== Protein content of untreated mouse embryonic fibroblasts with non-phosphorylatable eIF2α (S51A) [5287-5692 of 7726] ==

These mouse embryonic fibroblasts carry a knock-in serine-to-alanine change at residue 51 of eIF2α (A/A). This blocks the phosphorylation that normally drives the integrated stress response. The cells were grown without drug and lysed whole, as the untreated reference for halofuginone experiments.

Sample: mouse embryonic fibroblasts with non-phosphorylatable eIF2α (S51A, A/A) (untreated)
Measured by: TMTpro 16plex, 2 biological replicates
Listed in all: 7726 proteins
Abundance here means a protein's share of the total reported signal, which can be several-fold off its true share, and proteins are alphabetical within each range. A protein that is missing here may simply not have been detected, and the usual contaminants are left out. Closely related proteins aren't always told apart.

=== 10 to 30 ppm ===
2700097O09Rik, RIKEN cDNA 2700097O09 gene [Q6PGK3]
4930453N24Rik, Uncharacterized protein C3orf38 homolog [Q3TTL0]
Abcc5, ATP-binding cassette sub-family C member 5 [Q9R1X5]
Abcg2, Broad substrate specificity ATP-binding cassette transporter ABCG2 [Q7TMS5]
Abl1, Tyrosine-protein kinase ABL1 [P00520]
Acd, Adrenocortical dysplasia protein [Q5EE38]
Acot2, Acyl-coenzyme A thioesterase 2, mitochondrial [Q9QYR9]
Acp6, Lysophosphatidic acid phosphatase type 6 [Q8BP40]
Acss2, Acetyl-coenzyme A synthetase, cytoplasmic [Q9QXG4]
Adamts1, A disintegrin and metalloproteinase with thrombospondin motifs 1 [P97857]
Adgrl3, Adhesion G protein-coupled receptor L3 [Q80TS3]
Adprs, ADP-ribosylhydrolase ARH3 [Q8CG72]
Ago3, Protein argonaute-3 [Q8CJF9]
Agpat2, 1-acyl-sn-glycerol-3-phosphate acyltransferase beta [Q8K3K7]
Ahr, Aryl hydrocarbon receptor [Q8R4S6]
Ak6, Adenylate kinase isoenzyme 6 [Q8VCP8]
Akap8l, A-kinase anchor protein 8-like [Q9R0L7]
Alg9, Alpha-1,2-mannosyltransferase ALG9 [Q8VDI9]
Alkbh1, Nucleic acid dioxygenase ALKBH1 [P0CB42]
Amacr, Alpha-methylacyl-CoA racemase [O09174]
Amot, Angiomotin [Q8VHG2]
Anapc13, Anaphase-promoting complex subunit 13 [Q8R034]
Ankrd54, Ankyrin repeat domain-containing protein 54 [Q91WK7]
Ankzf1, tRNA endonuclease ANKZF1 [Q80UU1]
Ap1s1, AP-1 complex subunit sigma-1A [P61967]
Ap1s2, AP complex subunit sigma [Q8BW87]
Ap3s1, AP-3 complex subunit sigma-1 [Q9DCR2]
Ap4e1, AP-4 complex subunit epsilon-1 [Q80V94]
Apba3, Amyloid-beta A4 precursor protein-binding family A member 3 [O88888]
Apex2, DNA-(apurinic or apyrimidinic site) endonuclease 2 [Q68G58]
Appbp2, Amyloid protein-binding protein 2 [Q9DAX9]
Arhgap11a, Rho GTPase-activating protein 11A [Q80Y19]
Arhgap12, Rho GTPase-activating protein 12 [Q8C0D4]
Arvcf, Splicing regulator ARVCF [P98203]
Asrgl1, Isoaspartyl peptidase/L-asparaginase [Q8C0M9]
Atad2b, ATPase family, AAA domain containing 2B [E9Q166]
Atn1, Atrophin-1 [O35126]
Atp2b4, Plasma membrane calcium-transporting ATPase 4 [Q6Q477]
Atrip, ATR-interacting protein [Q8BMG1]
Atxn1l, Ataxin-1-like [P0C7T6]
Bak1, Bcl-2 homologous antagonist/killer [O08734]
Bard1, BRCA1-associated RING domain protein 1 [O70445]
Bend3, BEN domain-containing protein 3 [Q6PAL0]
Bin3, Bridging integrator 3 [Q9JI08]
Bpgm, Bisphosphoglycerate mutase [P15327]
Braf, Serine/threonine-protein kinase B-raf [P28028]
Brf1, Transcription factor IIIB 90 kDa subunit [Q8CFK2]
Brwd1, Bromodomain and WD repeat-containing protein 1 [Q921C3]
C2cd3, C2 domain-containing protein 3 [Q52KB6]
Camkk1, Calcium/calmodulin-dependent protein kinase kinase 1 [Q8VBY2]
Cav2, Caveolin-2 [Q9WVC3]
Cbfa2t2, Protein CBFA2T2 [O70374]
Cbll1, E3 ubiquitin-protein ligase Hakai [Q9JIY2]
Cbx8, Chromobox protein homolog 8 [Q9QXV1]
Ccdc167, Coiled-coil domain-containing protein 167 [Q9D162]
Ccdc51, Mitochondrial potassium channel [Q3URS9]
Ccdc97, Coiled-coil domain-containing protein 97 [Q9DBT3]
Cdc42se1, CDC42 small effector protein 1 [Q8BHL7]
Cdca3, Cell division cycle-associated protein 3 [Q99M54]
Cdca7, Cell division cycle-associated protein 7 [Q9D0M2]
Cdipt, CDP-diacylglycerol--inositol 3-phosphatidyltransferase [Q8VDP6]
Cdk18, Cyclin-dependent kinase 18 [Q04899]
Cdkn2b, Cyclin-dependent kinase 4 inhibitor B [P55271]
Cds2, Phosphatidate cytidylyltransferase 2 [Q99L43]
Cenpq, Centromere protein Q [Q9CPQ5]
Cep20, Centrosomal protein 20 [Q9CZS3]
Chchd7, Coiled-coil-helix-coiled-coil-helix domain-containing protein 7 [Q8K2Q5]
Chfr, E3 ubiquitin-protein ligase CHFR [Q810L3]
Chmp6, Charged multivesicular body protein 6 [P0C0A3]
Cibar1, CBY1-interacting BAR domain-containing protein 1 [Q8BP22]
Cic, Protein capicua homolog [Q924A2]
Cirbp, Cold-inducible RNA-binding protein [P60824]
Ckap2l, Cytoskeleton-associated protein 2-like [Q7TS74]
Cks2, Cyclin-dependent kinases regulatory subunit 2 [P56390]
Clcn7, H(+)/Cl(-) exchange transporter 7 [O70496]
Clk1, Dual specificity protein kinase CLK1 [P22518]
Clmn, Calmin [Q8C5W0]
Cmc1, COX assembly mitochondrial protein homolog [Q9CPZ8]
COA4, Cytochrome c oxidase assembly factor 4 homolog, mitochondrial [Q8BT51]
Cog7, Conserved oligomeric Golgi complex subunit 7 [Q3UM29]
Commd4, COMM domain-containing protein 4 [Q9CQ02]
Cop1, E3 ubiquitin-protein ligase COP1 [Q9R1A8]
Cops7b, COP9 signalosome complex subunit 7b [Q8BV13]
Coq4, Ubiquinone biosynthesis protein COQ4 homolog, mitochondrial [Q8BGB8]
Cpne8/Cpne5, Copine-8 [Q9DC53]
Crtc2, CREB-regulated transcription coactivator 2 [Q3U182]
Cry2, Cryptochrome-2 [Q9R194]
Crybg3, Beta-gamma crystallin domain containing 3 [A0A338P6N4]
Csnk1g1, Casein kinase I isoform gamma-1 [Q8BTH8]
Ctbs, Di-N-acetylchitobiase [Q8R242]
Cyp39a1, 24-hydroxycholesterol 7-alpha-hydroxylase [Q9JKJ9]
Cyp4f16, Uncharacterized protein [Q9D793]
Dcaf12, DDB1- and CUL4-associated factor 12 [Q8BGZ3]
Ddrgk1, DDRGK domain-containing protein 1 [Q80WW9]
Decr2, Peroxisomal 2,4-dienoyl-CoA reductase [(3E)-enoyl-CoA-producing] [Q9WV68]
Def8, Differentially expressed in FDCP 8 [Q99J78]
Dennd1a, DENN domain-containing protein 1A [Q8K382]
Desi2, Deubiquitinase DESI2 [Q9D291]
Dgkh, Diacylglycerol kinase eta [D3YXJ0]
Dhcr7, 7-dehydrocholesterol reductase [O88455]
Dlg5, Disks large homolog 5 [E9Q9R9]
Dmxl1, DmX-like protein 1 [Q6PNC0]
Dock6, Dedicator of cytokinesis protein 6 [Q8VDR9]
Dop1b, Protein DOP1B [Q3UHQ6]
Dph7, Diphthine methyltransferase [Q9CYU6]
Dtd2, D-aminoacyl-tRNA deacylase 2 [Q8BHA3]
Dtnbp1, Dysbindin [Q91WZ8]
Dvl3, Segment polarity protein dishevelled homolog DVL-3 [Q61062]
Dync2h1, Cytoplasmic dynein 2 heavy chain 1 [Q45VK7]
Dzip1l, Cilium assembly protein DZIP1L [Q499E4]
Eaf1, ELL-associated factor 1 [Q9D4C5]
Ebag9, Receptor-binding cancer antigen expressed on SiSo cells [Q9D0V7]
Ech1, Delta(3,5)-Delta(2,4)-dienoyl-CoA isomerase, mitochondrial [O35459]
Efnb1, Ephrin-B1 [P52795]
Elovl1, Very long chain fatty acid elongase 1 [Q9JLJ5]
Endod1, Endonuclease domain-containing 1 protein [Q8C522]
Enpp1, Ectonucleotide pyrophosphatase/phosphodiesterase family member 1 [P06802]
Entpd5, Ectonucleoside triphosphate diphosphohydrolase 5 [Q9WUZ9]
Epn1, Epsin-1 [Q80VP1]
Ereg, Proepiregulin [Q61521]
Erg28, Ergosterol biosynthetic protein 28 homolog [Q9ERY9]
F8a1, 40-kDa huntingtin-associated protein [Q00558]
Fam118b, Protein FAM118B [Q8C569]
Fam83d, Protein FAM83D [Q9D7I8]
Fancd2, Fanconi anemia group D2 protein homolog [Q80V62]
Fars2, Phenylalanine--tRNA ligase, mitochondrial [Q99M01]
Fdx1, Adrenodoxin, mitochondrial [P46656]
Fgd3, FYVE, RhoGEF and PH domain-containing protein 3 [O88842]
Fhip1b, FHF complex subunit HOOK-interacting protein 1B [Q3U2I3]
Fmnl2, Formin-like protein 2 [A2APV2]
Foxj3, Forkhead box protein J3 [Q8BUR3]
Fra10ac1, Protein FRA10AC1 homolog [Q8BP78]
Fzd2, Frizzled-2 [Q9JIP6]
Gabpb1, GA-binding protein subunit beta-1 [Q00420]
gag-pro-pol, Gag-Pol polyprotein [G4V4Z1]
Gdpd1, Lysophospholipase D GDPD1 [Q9CRY7]
Ggact, Gamma-glutamylaminecyclotransferase [Q923B0]
Ggnbp2, Gametogenetin-binding protein 2 [Q5SV77]
Ghdc, GH3 domain-containing protein [Q99J23]
Gmppa, Mannose-1-phosphate guanylyltransferase regulatory subunit alpha [Q922H4]
Gna12, Guanine nucleotide-binding protein subunit alpha-12 [P27600]
Gng5, Guanine nucleotide-binding protein G(I)/G(S)/G(O) subunit gamma-5 [Q80SZ7]
Golga7, Golgin subfamily A member 7 [Q91W53]
Gpam, Glycerol-3-phosphate acyltransferase 1, mitochondrial [Q61586]
Gps2, G protein pathway suppressor 2 [Q921N8]
Gse1, Genetic suppressor element 1 [Q3U3C9]
Gspt2, Eukaryotic peptide chain release factor GTP-binding subunit ERF3B [Q149F3]
Gsta4, Glutathione S-transferase A4 [P24472]
Gstz1, Maleylacetoacetate isomerase [Q9WVL0]
Gtf2h4, General transcription factor IIH subunit 4 [O70422]
Haspin, Serine/threonine-protein kinase haspin [Q9Z0R0]
Hdac4, Histone deacetylase 4 [Q6NZM9]
Hdhd5, Haloacid dehalogenase-like hydrolase domain-containing 5 [Q91WM2]
Hint3, Adenosine 5'-monophosphoramidase HINT3 [Q9CPS6]
Htra1, Serine protease HTRA1 [Q9R118]
Hus1, Checkpoint protein HUS1 [Q8BQY8]
Hyi, Putative hydroxypyruvate isomerase [Q8R1F5]
Ifi203, Interferon-activable protein 203 [O35368]
Ift140, Intraflagellar transport protein 140 homolog [E9PY46]
Ift172, Intraflagellar transport protein 172 homolog [Q6VH22]
Ift52, Intraflagellar transport protein 52 homolog [Q62559]
Ift70a1, Intraflagellar transport protein 70A1 [Q99J38]
Igsf10, Immunoglobulin superfamily member 10 [Q3V1M1]
Igsf3, Immunoglobulin superfamily member 3 [Q6ZQA6]
Igsf8, Immunoglobulin superfamily member 8 [Q8R366]
Il1rn, Interleukin-1 receptor antagonist protein [P25085]
Irak4, Interleukin-1 receptor-associated kinase 4 [Q8R4K2]
Irf2, Interferon regulatory factor 2 [P23906]
Irs1, Insulin receptor substrate 1 [P35569]
Itgb3bp, Centromere protein R [Q9CQ82]
Jam3, Junctional adhesion molecule C [Q9D8B7]
Jmy, Junction-mediating and -regulatory protein [Q9QXM1]
Jun, Transcription factor Jun [P05627]
Kat6a, Histone acetyltransferase KAT6A [Q8BZ21]
Katnal1, Katanin p60 ATPase-containing subunit A-like 1 [Q8K0T4]
Kcmf1, E3 ubiquitin-protein ligase KCMF1 [Q80UY2]
Kctd9, BTB/POZ domain-containing protein KCTD9 [Q80UN1]
Kdm1b, Lysine-specific histone demethylase 1B [Q8CIG3]
Kif13a, Kinesin-like protein KIF13A [Q9EQW7]
Kif21b, Kinesin-like protein KIF21B [Q9QXL1]
Kifap3, Kinesin-associated protein 3 [P70188]
Kifc3, Kinesin-like protein KIFC3 [O35231]
Leng1, Leukocyte receptor cluster member 1 homolog [Q9DB98]
Limd2, LIM domain-containing protein 2 [Q8BGB5]
Lpcat3, Lysophospholipid acyltransferase 5 [Q91V01]
Lrch4, Leucine-rich repeat and calponin homology domain-containing protein 4 [Q921G6]
Lrp2, Low-density lipoprotein receptor-related protein 2 [A2ARV4]
Lrrc1, Leucine-rich repeat-containing protein 1 [Q80VQ1]
Lrrk2, Leucine-rich repeat serine/threonine-protein kinase 2 [Q5S006]
Lyn, Tyrosine-protein kinase Lyn [P25911]
Lysmd2, LysM and putative peptidoglycan-binding domain-containing protein 2 [Q9D7V2]
Lztr1, Leucine-zipper-like transcriptional regulator 1 [Q9CQ33]
Macrod1, ADP-ribose glycohydrolase MACROD1 [Q922B1]
Map4k3, Mitogen-activated protein kinase kinase kinase kinase 3 [Q99JP0]
Mapk8ip3, C-Jun-amino-terminal kinase-interacting protein 3 [Q9ESN9]
Marf1, Meiosis regulator and mRNA stability factor 1 [Q8BJ34]
Mboat7, Membrane-bound acylglycerophosphatidylinositol O-acyltransferase MBOAT7 [Q8CHK3]
Mcrip1, Mapk-regulated corepressor-interacting protein 1 [Q3UGS4]
Meak7, MTOR-associated protein MEAK7 [Q8K0P3]
Med19, Mediator of RNA polymerase II transcription subunit 19 [Q8C1S0]
Med26, Mediator of RNA polymerase II transcription subunit 26 [Q7TN02]
Mettl6, tRNA N(3)-cytidine methyltransferase METTL6 [Q8BVH9]
Mical3, [F-actin]-monooxygenase MICAL3 [Q8CJ19]
Mis18bp1, Mis18-binding protein 1 [Q80WQ8]
Mllt11, Protein AF1q [P97783]
Mmab, Corrinoid adenosyltransferase MMAB [Q9D273]
Mmtag2, Multiple myeloma tumor-associated protein 2 homolog [Q99LX5]
Mrgbp, MRG/MORF4L-binding protein [Q9DAT2]
Mrpl42, Large ribosomal subunit protein mL42 [Q9CPV3]
Mrpl53, Large ribosomal subunit protein mL53 [Q9D1H8]
Mrps18a, Large ribosomal subunit protein mL66 [Q99N85]
Mtf2, Metal-response element-binding transcription factor 2 [Q02395]
Mthfd2l, Bifunctional methylenetetrahydrofolate dehydrogenase/cyclohydrolase 2, mitochondrial [D3YZG8]
Mtif3, Translation initiation factor IF-3, mitochondrial [Q9CZD5]
Mtmr10, Myotubularin-related protein 10 [Q7TPM9]
Mtres1, Mitochondrial transcription rescue factor 1 [Q9CQF4]
Mybl2, Myb-related protein B [P48972]
Myd88, Myeloid differentiation primary response protein MyD88 [P22366]
Mzt2, Mitotic-spindle organizing protein 2 [Q9CQ25]
Nab1, NGFI-A-binding protein 1 [Q61122]
Nanp, N-acylneuraminate-9-phosphatase [Q9CPT3]
Nbeal1, Neurobeachin like 1 [E9PYP2]
Ndufa11, NADH dehydrogenase [ubiquinone] 1 alpha subcomplex subunit 11 [Q9D8B4]
Ndufaf3, NADH dehydrogenase [ubiquinone] 1 alpha subcomplex assembly factor 3 [Q9JKL4]
Ndufb7, NADH dehydrogenase [ubiquinone] 1 beta subcomplex subunit 7 [Q9CR61]
Nek6, Serine/threonine-protein kinase Nek6 [Q9ES70]
Nkap/Nkapl, NF-kappa-B-activating protein [Q9D0F4]
Npr3, Atrial natriuretic peptide receptor 3 [P70180]
Nrde2, Nuclear exosome regulator NRDE2 [Q80XC6]
Nsd1, Histone-lysine N-methyltransferase, H3 lysine-36 specific [O88491]
Nsun6, tRNA (cytosine(72)-C(5))-methyltransferase NSUN6 [Q7TS68]
Ntan1, Protein N-terminal asparagine amidohydrolase [Q64311]
Nudt12, NAD-capped RNA hydrolase NUDT12 [Q9DCN1]
Numbl, Numb-like protein [O08919]
Ofd1, Centriole and centriolar satellite protein OFD1 [Q80Z25]
Opa3, Optic atrophy 3 protein homolog [Q505D7]
Oscp1, Protein OSCP1 [Q8BHW2]
Ovca2, Esterase OVCA2 [Q9D7E3]
Oxr1, Oxidation resistance protein 1 [Q4KMM3]
Oxsm, 3-oxoacyl-[acyl-carrier-protein] synthase, mitochondrial [Q9D404]
P2rx4, P2X purinoceptor 4 [Q9JJX6]
Paip2, Polyadenylate-binding protein-interacting protein 2 [Q9D6V8]
Pan2, PAN2-PAN3 deadenylation complex catalytic subunit Pan2 [Q8BGF7]
Pan3, PAN2-PAN3 deadenylation complex subunit Pan3 [Q640Q5]
Pank3, Pantothenate kinase 3 [Q8R2W9]
Pbx1/Pbx3, Pre-B-cell leukemia transcription factor 1 [P41778]
Pcgf6, Polycomb group RING finger protein 6 [Q99NA9]
Pde4d, 3',5'-cyclic-AMP phosphodiesterase 4D [Q01063]
Pde4dip, Myomegalin [Q80YT7]
Pdp2, [Pyruvate dehydrogenase [acetyl-transferring]]-phosphatase 2, mitochondrial [Q504M2]
Pear1, Platelet endothelial aggregation receptor 1 [Q8VIK5]
Pet100, Protein PET100 homolog, mitochondrial [P0DJE0]
Phf12, PHD finger protein 12 [Q5SPL2]
Phf2, Lysine-specific demethylase PHF2 [Q9WTU0]
Pias1, E3 SUMO-protein ligase PIAS1 [O88907]
Pigu, GPI-anchor transamidase component PIGU [Q8K358]
Pikfyve, 1-phosphatidylinositol 3-phosphate 5-kinase [Q9Z1T6]
Pimreg, Protein PIMREG [Q8BFY7]
Pinx1, PIN2/TERF1-interacting telomerase inhibitor 1 [Q9CZX5]
Pja2, E3 ubiquitin-protein ligase Praja-2 [Q80U04]
Plekha1, Pleckstrin homology domain-containing family A member 1 [Q8BUL6]
Plpp3, Phospholipid phosphatase 3 [Q99JY8]
Polr2i, DNA-directed RNA polymerase II subunit RPB9 [P60898]
Polr3f, DNA-directed RNA polymerase III subunit RPC6 [Q921X6]
Pomp, Proteasome maturation protein [Q9CQT5]
Pop7, Ribonuclease P protein subunit p20 [Q9DCH2]
Pot1, Protection of telomeres protein 1 [Q91WC1]
Ppt2, Lysosomal thioesterase PPT2 [O35448]
Prkx, cAMP-dependent protein kinase catalytic subunit PRKX [Q922R0]
Prr12, Proline-rich protein 12 [E9PYL2]
Prrx2, Paired mesoderm homeobox protein 2 [Q06348]
Psen1, Presenilin-1 [P49769]
Ptcd2, Pentatricopeptide repeat-containing protein 2, mitochondrial [Q8R3K3]
Pter, N-acetyltaurine hydrolase [Q60866]
Ptgs1, Prostaglandin G/H synthase 1 [P22437]
Ptpn6, Tyrosine-protein phosphatase non-receptor type 6 [P29351]
Ptpre, Receptor-type tyrosine-protein phosphatase epsilon [P49446]
Ptrh1, Probable peptidyl-tRNA hydrolase [Q8BW00]
Q5XFZ0, UPF0711 protein C18orf21 homolog
Q9D7E4, UPF0449 protein C19orf25 homolog
Rab13, Ras-related protein Rab-13 [Q9DD03]
Rab3d, Ras-related protein Rab-3D [P35276]
Rab4a, Ras-related protein Rab-4A [P56371]
Rab5if, GEL complex subunit OPTI [Q9CQT9]
Rad17, Cell cycle checkpoint protein RAD17 [Q6NXW6]
Rbm20, RNA-binding protein 20 [Q3UQS8]
Rc3h2, Roquin-2 [P0C090]
Reep4, Receptor expression-enhancing protein 4 [Q8K072]
Rhobtb3, Rho-related BTB domain-containing protein 3 [Q9CTN4]
Rhoc, Rho-related GTP-binding protein RhoC [Q62159]
Rhod, Rho-related GTP-binding protein RhoD [P97348]
Ric1, Guanine nucleotide exchange factor subunit RIC1 [Q69ZJ7]
Rmnd5a, E3 ubiquitin-protein ligase RMND5A [Q80YQ8]
Rnf13, E3 ubiquitin-protein ligase RNF13 [O54965]
Rnf220, E3 ubiquitin-protein ligase Rnf220 [Q6PDX6]
rp9, Retinitis pigmentosa 9 protein homolog [P97762]
Rpusd4, Pseudouridylate synthase RPUSD4, mitochondrial [Q9CWX4]
Rttn, Rotatin [Q8R4Y8]
Rwdd4, RWD domain-containing protein 4 [Q9CPR1]
Sapcd2, Suppressor APC domain-containing protein 2 [Q9D818]
Saraf, Store-operated calcium entry-associated regulatory factor [Q8R3Q0]
Scap, Sterol regulatory element-binding protein cleavage-activating protein [Q6GQT6]
Scaper, S phase cyclin A-associated protein in the ER [B2RXS3]
Sdf2l1, Stromal cell-derived factor 2-like protein 1 [Q9ESP1]
Sec22a, Vesicle-trafficking protein SEC22a [Q8BH47]
Sec61a2, Protein transport protein Sec61 subunit alpha isoform 2 [Q9JLR1]
Sec61b, Protein transport protein Sec61 subunit beta [Q9CQS8]
Serhl, Serine hydrolase-like protein [Q9EPB5]
Sesn1, Sestrin-1 [P58006]
Setx, Probable helicase senataxin [A2AKX3]
Sgce, Epsilon-sarcoglycan [O70258]
Sh3bp2, SH3 domain-binding protein 2 [E9QJU7]
Sh3rf1, E3 ubiquitin-protein ligase SH3RF1 [Q69ZI1]
Shprh, E3 ubiquitin-protein ligase SHPRH [Q7TPQ3]
Ska2, SKA complex subunit 2 [Q9CR46]
Slc16a3, Monocarboxylate transporter 4 [P57787]
Slc25a25, Mitochondrial adenyl nucleotide antiporter SLC25A25 [A2ASZ8]
Slc35a4 [A0A087WQH8]
Slc39a14, Metal cation symporter ZIP14 [Q75N73]
Slc39a7, Zinc transporter SLC39A7 [Q31125]
Smg9, Nonsense-mediated mRNA decay factor SMG9 [Q9DB90]
Snapin, SNARE-associated protein Snapin [Q9Z266]
Snx21, Sorting nexin-21 [Q3UR97]
Snx33, Sorting nexin-33 [Q4VAA7]
Sod3, Extracellular superoxide dismutase [Cu-Zn] [O09164]
Sowahc, Ankyrin repeat domain-containing protein SOWAHC [Q8C0J6]
Sp100, Nuclear autoantigen Sp-100 [O35892]
Sp3, Transcription factor Sp3 [O70494]
Sppl2a, Signal peptide peptidase-like 2A [Q9JJF9]
Spryd7, SPRY domain-containing protein 7 [Q3TFQ1]
Srd5a3, Polyprenal reductase [Q9WUP4]
Srf, Serum response factor [Q9JM73]
Steap2, Metalloreductase STEAP2 [Q8BWB6]
Stx16, Syntaxin-16 [Q0VGN4]
Stx2, Syntaxin-2 [Q00262]
Suds3, Sin3 histone deacetylase corepressor complex component SDS3 [Q8BR65]
Sumo3, Small ubiquitin-related modifier 3 [Q9Z172]
Suox, Sulfite oxidase, mitochondrial [Q8R086]
Suv39h2, Histone-lysine N-methyltransferase SUV39H2 [Q9EQQ0]
Tatdn2, TatD DNase domain containing 2 [B7ZNL9]
Tbc1d2b, TBC1 domain family member 2B [Q3U0J8]
Tbc1d4, TBC1 domain family member 4 [Q8BYJ6]
Tbc1d7, TBC1 domain family member 7 [Q9D0K0]
Tcaf1, TRPM8 channel-associated factor 1 [Q8BNE1]
Tead1, Transcriptional enhancer factor TEF-1 [P30051]
Tecpr2, Tectonin beta-propeller repeat containing 2 [Q3UH45]
Tex2, Testis-expressed protein 2 [Q6ZPJ0]
Tfcp2, Alpha-globin transcription factor CP2 [Q9ERA0]
Thap11, THAP domain-containing protein 11 [Q9JJD0]
Thap12, 52 kDa repressor of the inhibitor of the protein kinase [Q9CUX1]
Thbs3, Thrombospondin-3 [Q05895]
Thy1, Thy-1 membrane glycoprotein [P01831]
Tiam2, Rho guanine nucleotide exchange factor TIAM2 [Q6ZPF3]
Timm29, Mitochondrial import inner membrane translocase subunit Tim29 [Q8BGX2]
Tlr2, Toll-like receptor 2 [Q9QUN7]
Tmem11, Transmembrane protein 11, mitochondrial [Q8BK08]
Tmem115, Transmembrane protein 115 [Q9WUH1]
Tmem131, Transmembrane protein 131 [O70472]
Tmem161a, Transmembrane protein 161A [Q8VCA6]
Tmem70, Transmembrane protein 70, mitochondrial [Q921N7]
Tnk2, Activated CDC42 kinase 1 [O54967]
Tomm6, Mitochondrial import receptor subunit TOM6 homolog [Q9CQN3]
Tprg1l, Tumor protein p63-regulated gene 1-like protein [Q9DBS2]
Trappc5, Trafficking protein particle complex subunit 5 [Q9CQA1]
Trit1, tRNA dimethylallyltransferase [Q80UN9]
Trub1, Pseudouridylate synthase TRUB1 [Q8C0D0]
Tsen54, tRNA-splicing endonuclease subunit Sen54 [Q8C2A2]
Tspan31, Tetraspanin-31 [Q9CQ88]
Tspan4, Tetraspanin-4 [Q9DCK3]
Tspan6, Tetraspanin-6 [O70401]
Tsr3, 18S rRNA aminocarboxypropyltransferase [Q5HZH2]
Tssc4, U5 small nuclear ribonucleoprotein TSSC4 [Q9JHE7]
Tst, Thiosulfate sulfurtransferase [P52196]
Ttc39c, Tetratricopeptide repeat protein 39C [Q8VE09]
Tti2, TELO2-interacting protein 2 [Q8BGV4]
Ube2b, Ubiquitin-conjugating enzyme E2 B [P63147]
Ube2e1, Ubiquitin-conjugating enzyme E2 E1 [P52482]
Ube3b, Ubiquitin-protein ligase E3B [Q9ES34]
Ubn2, Ubinuclein-2 [Q80WC1]
Ubtd1, Ubiquitin domain-containing protein 1 [Q91WB7]
Unc119, Protein unc-119 homolog A [Q9Z2R6]
Urm1, Ubiquitin-related modifier 1 [Q9D2P4]
Usf2, Upstream stimulatory factor 2 [Q64705]
Usp37, Ubiquitin carboxyl-terminal hydrolase 37 [Q8C0R0]
Vdr, Vitamin D3 receptor [P48281]
Vps8, Vacuolar protein sorting-associated protein 8 homolog [Q0P5W1]
Vti1a, Vesicle transport through interaction with t-SNAREs homolog 1A [O89116]
Wasf1, Actin-binding protein WASF1 [Q8R5H6]
Wdr7, WD repeat-containing protein 7 [Q920I9]
Wdr73, Integrator complex assembly factor WDR73 [Q9CWR1]
Wdr83, WD repeat domain-containing protein 83 [Q9DAJ4]
Wdr91, WD repeat-containing protein 91 [Q7TMQ7]
Wdtc1, WD and tetratricopeptide repeats protein 1 [Q80ZK9]
Wipi1, WD repeat domain phosphoinositide-interacting protein 1 [Q8R3E3]
Wrn, Bifunctional 3'-5' exonuclease/ATP-dependent helicase WRN [O09053]
Wwox, WW domain-containing oxidoreductase [Q91WL8]
Ypel5, Protein yippee-like 5 [P62700]
Zbtb14, Zinc finger and BTB domain-containing protein 14 [Q08376]
Zbtb7a, Zinc finger and BTB domain-containing protein 7A [O88939]
Zer1, Protein zer-1 homolog [Q80ZJ6]
Zfp384, Zinc finger protein 384 [D3YX49]
Zfp644, Zinc finger protein 644 [E9QA22]
Zhx2, Zinc fingers and homeoboxes protein 2 [Q8C0C0]
Znf277, Zinc finger protein 277 [E9Q6D6]
Znf516, Zinc finger protein 516 [Q7TSH3]
Zscan26, Zinc finger and SCAN domain-containing protein 26 [Q5RJ54]